Title: LOC100760000 (Acetyl-CoA acetyltransferase, cytosolic), Cricetulus griseus

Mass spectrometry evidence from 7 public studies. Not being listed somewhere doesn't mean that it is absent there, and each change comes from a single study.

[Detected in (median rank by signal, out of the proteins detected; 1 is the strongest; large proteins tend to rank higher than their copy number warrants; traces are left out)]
  CHO cells | rank 80 of 1100 (1 study)
  CHO-K1 cells | rank 240 of 3700 (4 studies, 130 to 960)
  V79 cells | rank 220 of 2200 (1 study)
  CHO-K1GS cells | rank 800 of 4700 (1 study)

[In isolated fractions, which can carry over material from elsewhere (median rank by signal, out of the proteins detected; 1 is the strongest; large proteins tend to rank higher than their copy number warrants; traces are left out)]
  CHO-K1 cells, microvesicles | rank 61 of 300 (1 study)
  CHO cells, culture medium | rank 210 of 1400 (1 study)